Rattus norvegicus Rab3c, Ras-related protein Rab-3C [P62824]

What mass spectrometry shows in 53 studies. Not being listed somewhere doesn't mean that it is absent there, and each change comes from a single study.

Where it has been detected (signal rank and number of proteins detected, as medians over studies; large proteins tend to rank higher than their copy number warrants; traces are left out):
medial prefrontal cortex	no. 140 of 4500 (1 study)
nucleus accumbens	no. 170 of 5900 (2 studies, 160 to 180)
cultured neuronal cells	no. 240 of 6300 (1 study)
spinal cord	no. 380 of 4900 (3 studies, 270 to 1200)
neocortex	no. 420 of 3300 (1 study)
cerebellum molecular layer	no. 540 of 5100 (1 study)
INS-1E cells	no. 620 of 6300 (2 studies, 400 to 840)
cerebral cortex	no. 500 of 3900 (1 study)
medial amygdala	no. 600 of 4500 (1 study)
neurointermediate lobe of pituitary	no. 790 of 7400 (2 studies, 540 to 1000)
hippocampus	no. 600 of 4000 (11 studies, middle half 410 to 710)
brain	no. 630 of 3200 (9 studies, middle half 180 to 840)
PC12 cells	no. 700 of 3600 (3 studies, 660 to 950)
cerebellar white matter	no. 860 of 4900 (1 study)
spinal dorsal horn	no. 550 of 1700 (1 study)
lateral septum	no. 1200 of 3800 (1 study)
INS-1 cells	no. 1400 of 5000 (1 study)
frontal cortex	no. 1500 of 5800 (2 studies, 990 to 2100)
cortical neurons	no. 1400 of 4700 (1 study)
lung	no. 1100 of 2700 (1 study)
trigeminal ganglion	no. 3100 of 4800 (1 study)
NR8383 cells	no. 3700 of 6000 (1 study)
primitive heart tube	no. 4200 of 7100 (1 study)

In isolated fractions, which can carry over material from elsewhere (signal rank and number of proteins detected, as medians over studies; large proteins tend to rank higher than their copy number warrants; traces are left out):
brain, synaptic vesicles	no. 35 of 2300 (2 studies, 9 to 61)
INS-1E cells, membranes	no. 300 of 9300 (1 study)
striatum, membranes	no. 200 of 2400 (1 study)
INS-1E cells, nucleus	no. 440 of 9300 (1 study)
prefrontal cortex, cytosol	no. 320 of 1200 (2 studies)
frontal cortex, synaptosomes	no. 780 of 6700 (1 study)
hippocampus, synaptoneurosomes	no. 600 of 3800 (1 study)
prefrontal cortex, synaptosomes	no. 440 of 1800 (1 study)
cultured neurons, membranes	no. 610 of 2300 (1 study)

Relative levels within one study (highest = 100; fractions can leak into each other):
brain 100, lung 3, skeletal muscle 1, heart 1, down to testis 1
fractions of INS-1E cells: nucleus 100, membranes 89, whole 63, cytoplasm 7

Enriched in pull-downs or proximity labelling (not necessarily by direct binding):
UV crosslinking vs no UV, after pacSph labelling — streptavidin pull-downs of pacSph-labelled sphingolipid-protein complexes from Sgpl1-knockout rat Ins1E cells — 3.4x (n=4, technical repeats)

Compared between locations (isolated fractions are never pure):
synaptic vesicle fraction vs synaptosome fraction — Rattus norvegicus brain — 7.9x higher (n=3)
brain vs liver — Rattus norvegicus — quantified only in brain (n=3)
cytoplasm vs total lysate — Rattus norvegicus INS-1E cells — 12x lower (n=3)
kidney vs lung — Rattus norvegicus — 3.7x lower (n=8, technical repeats)
liver vs brain — Rattus norvegicus — quantified only in brain (n=8, technical repeats)